Proteins in granules of a Candidatus Accumulibacter phosphatis enrichment culture [1-305 of 3364]

Candidatus Accumulibacter phosphatis is a polyphosphate-accumulating bacterium that drives enhanced biological phosphorus removal in wastewater treatment. It takes up acetate under anaerobic conditions and stores it as polyhydroxyalkanoate (PHA), drawing energy and reducing power from polyphosphate and glycogen. Here, granules from a laboratory enrichment culture were lysed whole and their proteins identified against a database built from the community's metagenome, in a study of which glycolytic routes the organism uses. The material was collected at the t20 time point of a 13C-labelling experiment.

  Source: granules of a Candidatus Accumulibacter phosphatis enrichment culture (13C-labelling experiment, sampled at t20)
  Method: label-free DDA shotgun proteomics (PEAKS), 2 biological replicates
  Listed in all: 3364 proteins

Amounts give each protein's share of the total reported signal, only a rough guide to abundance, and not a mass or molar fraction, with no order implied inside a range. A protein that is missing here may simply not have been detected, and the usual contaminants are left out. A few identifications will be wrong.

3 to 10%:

| gene or accession | protein |
| --- | --- |
| EANHIALB_02941 | hypothetical protein |
| EANHIALB_02948 | Leucine- isoleucine- valine- threonine- and alanine-binding protein |

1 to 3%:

| gene or accession | name |
| --- | --- |
| EANHIALB_00038 | hypothetical protein |
| EANHIALB_02183 | Pyruvate phosphate dikinase |
| EANHIALB_03664 | Outer membrane porin protein 32 |
| EANHIALB_06330 | Acetyl-coenzyme A synthetase |
| EANHIALB_07652 | Outer membrane porin protein 32 |
| EANHIALB_11813 | hypothetical protein |
| EANHIALB_16895 | Fructose-bisphosphate aldolase class 2 |
| EANHIALB_21920 | hypothetical protein |
| EANHIALB_37201 | putative oxidoreductase |

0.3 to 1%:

| id | description |
| --- | --- |
| EANHIALB_00394 | hypothetical protein |
| EANHIALB_00445 | C4-dicarboxylate-binding periplasmic protein DctP |
| EANHIALB_00559 | Acetoacetyl-CoA reductase |
| EANHIALB_01552 | Cold shock-like protein CspD |
| EANHIALB_01840 | Outer membrane porin protein 32 |
| EANHIALB_02079 | K(+)-insensitive pyrophosphate-energized proton pump |
| EANHIALB_02182 | Ferredoxin--NADP reductase |
| EANHIALB_02199 | hypothetical protein |
| EANHIALB_02672 | Phosphoenolpyruvate carboxykinase |
| EANHIALB_02897 | Beta-barrel assembly-enhancing protease |
| EANHIALB_02929 | L-cystine-binding protein FliY |
| EANHIALB_02947 | Cytochrome c-552 |
| EANHIALB_04698 | Acetyl-coenzyme A synthetase |
| EANHIALB_05143 | NAD(P) transhydrogenase subunit alpha |
| EANHIALB_05303 | hypothetical protein |
| EANHIALB_05308 | Leucine- isoleucine- valine- threonine- and alanine-binding protein |
| EANHIALB_06513 | Malate synthase A |
| EANHIALB_06517 | Isocitrate lyase |
| EANHIALB_06522 | Cold shock-like protein CspD |
| EANHIALB_07651 | Outer membrane porin protein 32 |
| EANHIALB_07964 | 60 kDa chaperonin |
| EANHIALB_08152 | hypothetical protein |
| EANHIALB_08261 | Alkyl hydroperoxide reductase C |
| EANHIALB_08494 | Beta-ketothiolase BktB |
| EANHIALB_08888 | Acetyl-CoA acetyltransferase |
| EANHIALB_09982 | Peroxiredoxin |
| EANHIALB_10659 | hypothetical protein |
| EANHIALB_11580 | Acetyl-coenzyme A synthetase |
| EANHIALB_14313 | Beta-ketothiolase BktB |
| EANHIALB_15697 | Acetoacetyl-CoA reductase |
| EANHIALB_16894 | Pyrophosphate--fructose 6-phosphate 1-phosphotransferase |
| EANHIALB_21789 | hypothetical protein |
| EANHIALB_23485 | Isocitrate dehydrogenase |
| EANHIALB_24143 | Malate dehydrogenase |
| EANHIALB_25098 | Cold shock-like protein CspD |
| EANHIALB_28637 | Poly(3-hydroxyalkanoate) polymerase subunit PhaC |
| EANHIALB_28638 | Poly(3-hydroxyalkanoate) polymerase subunit PhaE |
| EANHIALB_28641 | Acetyl-CoA acetyltransferase |
| EANHIALB_64384 | Elongation factor Tu |

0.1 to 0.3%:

| gene or accession | protein name |
| --- | --- |
| EANHIALB_00052 | hypothetical protein |
| EANHIALB_00119 | Poly(3-hydroxyalkanoate) polymerase subunit PhaC |
| EANHIALB_00311 | Nitrous-oxide reductase |
| EANHIALB_00364 | 50S ribosomal protein L32 |
| EANHIALB_00406 | hypothetical protein |
| EANHIALB_00412 | Tropinesterase |
| EANHIALB_00479 | Phosphoglucomutase |
| EANHIALB_00578 | Aconitate hydratase B |
| EANHIALB_00617 | Succinate--CoA ligase |
| EANHIALB_01025 | hypothetical protein |
| EANHIALB_01054 | Thiol peroxidase |
| EANHIALB_01095 | O-acetylserine sulfhydrylase |
| EANHIALB_01150 | Phosphate starvation-inducible protein PsiF |
| EANHIALB_01186 | hypothetical protein |
| EANHIALB_01197 | hypothetical protein |
| EANHIALB_01202 | hypothetical protein |
| EANHIALB_01228 | Citrate synthase |
| EANHIALB_01488 | Alkyl hydroperoxide reductase C |
| EANHIALB_01580 | hypothetical protein |
| EANHIALB_01841 | Outer membrane porin protein 32 |
| EANHIALB_01950 | ATP synthase subunit beta 1 |
| EANHIALB_01983 | Vitamin B12 transporter BtuB |
| EANHIALB_02036 | NADP-dependent malic enzyme |
| EANHIALB_02047 | Peptidoglycan-associated lipoprotein |
| EANHIALB_02071 | Superoxide dismutase |
| EANHIALB_02167 | (R)-specific enoyl-CoA hydratase |
| EANHIALB_02169 | L-threonine 3-dehydrogenase |
| EANHIALB_02179 | Pyruvate synthase subunit PorC |
| EANHIALB_02180 | Pyruvate synthase subunit PorA |
| EANHIALB_02585 | Polyribonucleotide nucleotidyltransferase |
| EANHIALB_02592 | hypothetical protein |
| EANHIALB_02606 | Thioredoxin 1 |
| EANHIALB_02671 | NADP-dependent malic enzyme |
| EANHIALB_02891 | hypothetical protein |
| EANHIALB_02943 | hypothetical protein |
| EANHIALB_03122 | hypothetical protein |
| EANHIALB_03165 | Leucine- isoleucine- valine- threonine- and alanine-binding protein |
| EANHIALB_03170 | hypothetical protein |
| EANHIALB_03458 | Isocitrate lyase |
| EANHIALB_04700 | Fumarate hydratase class I anaerobic |
| EANHIALB_04719 | NADH-quinone oxidoreductase chain 3 |
| EANHIALB_04759 | Fumarate reductase flavoprotein subunit |
| EANHIALB_04907 | Vitamin B12 transporter BtuB |
| EANHIALB_04911 | Periplasmic nitrate reductase |
| EANHIALB_04999 | 30S ribosomal protein S11 |
| EANHIALB_05018 | 30S ribosomal protein S19 |
| EANHIALB_05120 | Outer membrane protein A |
| EANHIALB_05142 | Ferredoxin-dependent glutamate synthase 1 |
| EANHIALB_05161 | S-adenosylmethionine synthase |
| EANHIALB_05169 | 3-hydroxylaminophenol mutase |
| EANHIALB_05176 | Maltodextrin phosphorylase |
| EANHIALB_05389 | Ubiquinol-cytochrome c reductase iron-sulfur subunit |
| EANHIALB_05410 | Glucosamine kinase |
| EANHIALB_05414 | hypothetical protein |
| EANHIALB_05420 | hypothetical protein |
| EANHIALB_05694 | Acetyl-coenzyme A synthetase |
| EANHIALB_05771 | 30S ribosomal protein S4 |
| EANHIALB_05772 | 30S ribosomal protein S11 |
| EANHIALB_05778 | 30S ribosomal protein S5 |
| EANHIALB_05780 | 50S ribosomal protein L6 |
| EANHIALB_05788 | 50S ribosomal protein L16 |
| EANHIALB_05791 | 30S ribosomal protein S19 |
| EANHIALB_05792 | 50S ribosomal protein L2 |
| EANHIALB_05795 | 50S ribosomal protein L3 |
| EANHIALB_05797 | Elongation factor Tu |
| EANHIALB_05799 | 30S ribosomal protein S7 |
| EANHIALB_05802 | DNA-directed RNA polymerase subunit beta |
| EANHIALB_06150 | 60 kDa chaperonin |
| EANHIALB_06151 | 10 kDa chaperonin 3 |
| EANHIALB_06345 | Protein/nucleic acid deglycase 2 |
| EANHIALB_06651 | hypothetical protein |
| EANHIALB_06652 | hypothetical protein |
| EANHIALB_06731 | Dihydrolipoyl dehydrogenase |
| EANHIALB_06733 | 2-oxoglutarate dehydrogenase E1 component |
| EANHIALB_06734 | Citrate synthase |
| EANHIALB_06736 | Succinate dehydrogenase iron-sulfur subunit |
| EANHIALB_06737 | Succinate dehydrogenase flavoprotein subunit |
| EANHIALB_06741 | Malate dehydrogenase |
| EANHIALB_07034 | DNA-binding protein Bv3F |
| EANHIALB_07223 | Chaperone protein DnaK |
| EANHIALB_07635 | Acetyl-/propionyl-coenzyme A carboxylase alpha chain |
| EANHIALB_07636 | Propionyl-CoA carboxylase beta chain |
| EANHIALB_07638 | Methylmalonyl-CoA mutase |
| EANHIALB_07694 | Fumarate reductase flavoprotein subunit |
| EANHIALB_07713 | Enolase |
| EANHIALB_07726 | Dihydrolipoyl dehydrogenase |
| EANHIALB_07957 | Trigger factor |
| EANHIALB_07965 | 10 kDa chaperonin |
| EANHIALB_08151 | hypothetical protein |
| EANHIALB_08209 | 4-hydroxy-tetrahydrodipicolinate synthase |
| EANHIALB_08246 | C4-dicarboxylate-binding periplasmic protein DctP |
| EANHIALB_08271 | ATP synthase subunit alpha |
| EANHIALB_08272 | ATP synthase gamma chain |
| EANHIALB_08273 | ATP synthase subunit beta 1 |
| EANHIALB_08333 | Alanine dehydrogenase |
| EANHIALB_09080 | 2-oxoglutarate dehydrogenase E1 component |
| EANHIALB_09280 | Acetolactate synthase isozyme 3 large subunit |
| EANHIALB_09327 | Superoxide dismutase |
| EANHIALB_09475 | Glutaminase-asparaginase |
| EANHIALB_09476 | NAD-specific glutamate dehydrogenase |
| EANHIALB_09478 | Succinate--CoA ligase |
| EANHIALB_09545 | Aconitate hydratase B |
| EANHIALB_09548 | hypothetical protein |
| EANHIALB_09895 | Alpha-1 4-glucan:maltose-1-phosphate maltosyltransferase 1 |
| EANHIALB_09896 | Maltodextrin phosphorylase |
| EANHIALB_09898 | hypothetical protein |
| EANHIALB_10364 | Polyphosphate:AMP phosphotransferase |
| EANHIALB_10459 | hypothetical protein |
| EANHIALB_11183 | Thiol peroxidase |
| EANHIALB_11385 | FK506-binding protein |
| EANHIALB_11403 | hypothetical protein |
| EANHIALB_11814 | hypothetical protein |
| EANHIALB_12430 | Methylmalonyl-CoA carboxyltransferase 12S subunit |
| EANHIALB_14228 | Bifunctional PGK/TIM |
| EANHIALB_14229 | Bifunctional PGK/TIM |
| EANHIALB_14920 | hypothetical protein |
| EANHIALB_15682 | hypothetical protein |
| EANHIALB_15684 | 5-aminovalerate aminotransferase DavT |
| EANHIALB_15978 | putative parvulin-type peptidyl-prolyl cis-trans isomerase |
| EANHIALB_16350 | sn-glycerol-3-phosphate-binding periplasmic protein UgpB |
| EANHIALB_16630 | 1 4-alpha-glucan branching enzyme GlgB |
| EANHIALB_16661 | Electron transfer flavoprotein subunit alpha |
| EANHIALB_16664 | 3-methylmercaptopropionyl-CoA dehydrogenase |
| EANHIALB_16892 | Glutamate/aspartate import solute-binding protein |
| EANHIALB_17421 | hypothetical protein |
| EANHIALB_19290 | Fimbrial protein |
| EANHIALB_19314 | Phosphoserine aminotransferase |
| EANHIALB_21119 | Glyceraldehyde-3-phosphate dehydrogenase A |
| EANHIALB_21120 | Phosphoglycerate kinase |
| EANHIALB_22145 | Long-chain fatty acid transport protein |
| EANHIALB_24169 | hypothetical protein |
| EANHIALB_26436 | Pyruvate dehydrogenase E1 component |
| EANHIALB_27113 | hypothetical protein |
| EANHIALB_27263 | Acetyl-CoA acetyltransferase |
| EANHIALB_28639 | hypothetical protein |
| EANHIALB_28640 | hypothetical protein |
| EANHIALB_29025 | Malate dehydrogenase |
| EANHIALB_29026 | Acetyl-coenzyme A synthetase |
| EANHIALB_29053 | Lactate-binding periplasmic protein |
| EANHIALB_30660 | hypothetical protein |
| EANHIALB_31648 | Fructose-bisphosphate aldolase class 2 |
| EANHIALB_33176 | Universal stress protein F |
| EANHIALB_34001 | Acetoacetyl-CoA reductase |
| EANHIALB_38655 | hypothetical protein |
| EANHIALB_39633 | Lactate-binding periplasmic protein |
| EANHIALB_50269 | Acetyl-coenzyme A synthetase |
| EANHIALB_99414 | Outer membrane protein A |

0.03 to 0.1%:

| id | description |
| --- | --- |
| EANHIALB_00370 | 3-oxoacyl-[acyl-carrier-protein] synthase 2 |
| EANHIALB_00395 | hypothetical protein |
| EANHIALB_00423 | hypothetical protein |
| EANHIALB_00433 | hypothetical protein |
| EANHIALB_00454 | Histidine--tRNA ligase |
| EANHIALB_00470 | 50S ribosomal protein L9 |
| EANHIALB_00478 | Glucose-6-phosphate isomerase |
| EANHIALB_00480 | Glucose-1-phosphate adenylyltransferase |
| EANHIALB_00598 | putative parvulin-type peptidyl-prolyl cis-trans isomerase |
| EANHIALB_00618 | Succinate--CoA ligase |
| EANHIALB_01189 | hypothetical protein |
| EANHIALB_01220 | Intermembrane phospholipid transport system binding protein MlaC |
| EANHIALB_01249 | 2 3-bisphosphoglycerate-independent phosphoglycerate mutase |
| EANHIALB_01409 | 50S ribosomal protein L25 |
| EANHIALB_01935 | hypothetical protein |
| EANHIALB_01948 | ATP synthase subunit alpha |
| EANHIALB_02037 | Elongation factor G |
| EANHIALB_02080 | hypothetical protein |
| EANHIALB_02135 | Nitrite reductase |
| EANHIALB_02212 | hypothetical protein |
| EANHIALB_02409 | Multidrug resistance protein MdtA |
| EANHIALB_02568 | hypothetical protein |
| EANHIALB_02608 | Long-chain-fatty-acid--CoA ligase |
| EANHIALB_02628 | Glyceraldehyde-3-phosphate dehydrogenase A |
| EANHIALB_02709 | Aspartate-semialdehyde dehydrogenase |
| EANHIALB_03118 | Single-stranded DNA-binding protein |
| EANHIALB_03426 | 30S ribosomal protein S16 |
| EANHIALB_03453 | Cold shock-like protein CspD |
| EANHIALB_03473 | Cold shock-like protein CspD |
| EANHIALB_03930 | Inorganic pyrophosphatase |
| EANHIALB_04731 | Cyanophycin synthetase |
| EANHIALB_04749 | 2 3 4 5-tetrahydropyridine-2 6-dicarboxylate N-succinyltransferase |
| EANHIALB_05027 | 30S ribosomal protein S12 |
| EANHIALB_05122 | Outer membrane protein A |
| EANHIALB_05141 | Glutamate synthase |
| EANHIALB_05177 | 1 4-alpha-glucan branching enzyme GlgB |
| EANHIALB_05287 | Inorganic pyrophosphatase |
| EANHIALB_05411 | Glucose-1-phosphate adenylyltransferase |
| EANHIALB_05412 | Glycogen operon protein GlgX |
| EANHIALB_05769 | 50S ribosomal protein L17 |
| EANHIALB_05773 | 30S ribosomal protein S13 |
| EANHIALB_05776 | 50S ribosomal protein L15 |
| EANHIALB_05781 | 30S ribosomal protein S8 |
| EANHIALB_05784 | 50S ribosomal protein L24 |
| EANHIALB_05789 | 30S ribosomal protein S3 |
| EANHIALB_05794 | 50S ribosomal protein L4 |
| EANHIALB_05800 | 30S ribosomal protein S12 |
| EANHIALB_05805 | 50S ribosomal protein L1 |
| EANHIALB_05807 | Transcription termination/antitermination protein NusG |
| EANHIALB_05820 | hypothetical protein |
| EANHIALB_06184 | hypothetical protein |
| EANHIALB_06313 | hypothetical protein |
| EANHIALB_06326 | Iron uptake protein A1 |
| EANHIALB_06341 | hypothetical protein |
| EANHIALB_06346 | Aconitate hydratase A |
| EANHIALB_06370 | 30S ribosomal protein S9 |
| EANHIALB_06557 | hypothetical protein |
| EANHIALB_06568 | Potassium binding protein Kbp |
| EANHIALB_06702 | 50S ribosomal protein L33 |
| EANHIALB_07229 | Peptidyl-prolyl cis-trans isomerase cyp18 |
| EANHIALB_07501 | hypothetical protein |
| EANHIALB_07708 | Fructose-bisphosphate aldolase class 2 |
| EANHIALB_07943 | hypothetical protein |
| EANHIALB_08149 | hypothetical protein |
| EANHIALB_08531 | Superoxide dismutase |
| EANHIALB_08838 | Nitrite reductase |
| EANHIALB_08856 | Aromatic-amino-acid aminotransferase |
| EANHIALB_08889 | putative oxidoreductase |
| EANHIALB_09078 | Dihydrolipoyl dehydrogenase |
| EANHIALB_09288 | 30S ribosomal protein S16 |
| EANHIALB_09479 | Succinate--CoA ligase |
| EANHIALB_09551 | hypothetical protein |
| EANHIALB_10827 | hypothetical protein |
| EANHIALB_10837 | O-acetyl-L-homoserine sulfhydrylase |
| EANHIALB_111430 | 30S ribosomal protein S12 |
| EANHIALB_11423 | Cobalt-precorrin-4 C(11)-methyltransferase |
| EANHIALB_11823 | hypothetical protein |
| EANHIALB_13724 | Beta-barrel assembly-enhancing protease |
| EANHIALB_15044 | hypothetical protein |
| EANHIALB_15680 | hypothetical protein |
| EANHIALB_15685 | Glutarate-semialdehyde dehydrogenase |
| EANHIALB_16339 | 30S ribosomal protein S7 |
| EANHIALB_16361 | Branched-chain-amino-acid aminotransferase |
| EANHIALB_16660 | Electron transfer flavoprotein subunit beta |
| EANHIALB_16707 | Serine hydroxymethyltransferase |
| EANHIALB_17025 | Ribulose bisphosphate carboxylase |
| EANHIALB_17543 | Cellobiose 2-epimerase |
| EANHIALB_17903 | hypothetical protein |
| EANHIALB_18287 | hypothetical protein |
| EANHIALB_20005 | Fimbrial protein |
| EANHIALB_20356 | Succinate--CoA ligase |
| EANHIALB_22570 | Chaperone protein HtpG |
| EANHIALB_23280 | hypothetical protein |
| EANHIALB_24147 | Succinate dehydrogenase flavoprotein subunit |
| EANHIALB_25863 | Alpha-keto acid-binding periplasmic protein TakP |
| EANHIALB_27419 | Protein-export protein SecB |
| EANHIALB_27544 | Foldase protein PrsA |
| EANHIALB_30017 | Leucine- isoleucine- valine- threonine- and alanine-binding protein |
| EANHIALB_30222 | hypothetical protein |
| EANHIALB_30662 | hypothetical protein |
| EANHIALB_33145 | Phosphoenolpyruvate carboxykinase |
| EANHIALB_35506 | Acetyl-coenzyme A synthetase |
| EANHIALB_35933 | hypothetical protein |
| EANHIALB_36808 | Protein hcp1 |
| EANHIALB_50077 | 50S ribosomal protein L33 |
| EANHIALB_55027 | Glyceraldehyde-3-phosphate dehydrogenase A |
| EANHIALB_61307 | 50S ribosomal protein L33 |
| EANHIALB_64279 | Citrate synthase |

Enzymes for acetate activation (acetyl-CoA synthetase) and PHA synthesis (beta-ketothiolase, acetoacetyl-CoA reductase, PHA polymerase subunits PhaC and PhaE) rank high, as do the glyoxylate shunt enzymes isocitrate lyase and malate synthase. Pyrophosphate-dependent enzymes also stand out: pyrophosphate-fructose 6-phosphate phosphotransferase, pyruvate phosphate dikinase and a pyrophosphate-energized proton pump. The values are each protein's percentage share of the total signal, not absolute amounts, and the two replicates are duplicate injections of one sample, not independent biological replicates. The culture is an enrichment, so some proteins may come from other community members, and many abundant entries are annotated only as hypothetical proteins.